Title: OPG146 Protein OPG146 in Vaccinia virus

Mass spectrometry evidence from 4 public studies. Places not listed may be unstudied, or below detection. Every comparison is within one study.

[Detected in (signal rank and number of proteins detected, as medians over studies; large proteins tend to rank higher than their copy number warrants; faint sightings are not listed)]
HFFF-TERT fibroblasts (Homo sapiens with Vaccinia virus); #420 of 7200 (1 study)

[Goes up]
human HFFF-TERT fibroblasts; vaccinia virus 6 h vs 18 h mock: 3.9× (n=3)
human HFFF-TERT fibroblasts; vaccinia virus 8 h vs 18 h mock: 14× (n=3)
human HFFF-TERT fibroblasts; vaccinia virus 12 h vs 18 h mock: 30× (n=3)
human HFFF-TERT fibroblasts; vaccinia virus 18 h vs 18 h mock: 34× (n=3)
human HFFF-TERT fibroblasts, cell-surface glycoprotein enrichment; vaccinia virus infection (18 h) vs mock: 8.8× (n=2)
human HFFF-TERT telomerase-immortalised foreskin fibroblasts; MVA infection (4 h) vs mock-infected: 2.9× (n=2)
human HFFF-TERT telomerase-immortalised foreskin fibroblasts; MVA infection (8 h) vs mock-infected: 13× (n=2)
human HFFF-TERT telomerase-immortalised foreskin fibroblasts; MVA infection (12 h) vs mock-infected: 24× (n=2)
human HFFF-TERT telomerase-immortalised foreskin fibroblasts; MVA infection (18 h) vs mock-infected: 29× (n=2)
human HFFF-TERT telomerase-immortalised foreskin fibroblasts; MVA infection with cytosine arabinoside (18 h) vs mock-infected: 4.2× (n=2)
human PANC-1 pancreatic carcinoma cells; vvDD-IL15 vaccinia virus infection vs mock: 7.9× (n=4)
human PANC-1 pancreatic carcinoma cells; vvDD-IL2 vaccinia virus infection vs mock: 6.3× (n=4)
PMA-differentiated human THP-1 macrophages; MVA infection (4 h) vs mock-infected (4 h): 26× (n=2)
PMA-differentiated human THP-1 macrophages; MVA infection (12 h) vs mock-infected (12 h): 560× (n=2)
PMA-differentiated human THP-1 macrophages; MVA infection with cytosine arabinoside (12 h) vs mock-infected (12 h): 110× (n=2)
PMA-differentiated human THP-1 macrophages; heat-inactivated MVA (12 h) vs mock-infected (12 h): 7.6× (n=2)

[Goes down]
human HFFF-TERT fibroblasts; MG132 (from 2 h after infection) vs no MG132, in vaccinia virus infection at 12 h: 6.3× (n=3)

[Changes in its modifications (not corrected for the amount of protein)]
S3 phosphorylation (P68714): human PANC-1 pancreatic carcinoma cells; vvDD-IL2 vaccinia virus infection vs mock: 1.6× higher (n=4)
S32 phosphorylation (P68714): human PANC-1 pancreatic carcinoma cells; vvDD-IL2 vaccinia virus infection vs mock: 3.8× higher (n=4)
S42 phosphorylation (P68714): human PANC-1 pancreatic carcinoma cells; vvDD-IL2 vaccinia virus infection vs mock: 4.3× higher (n=4)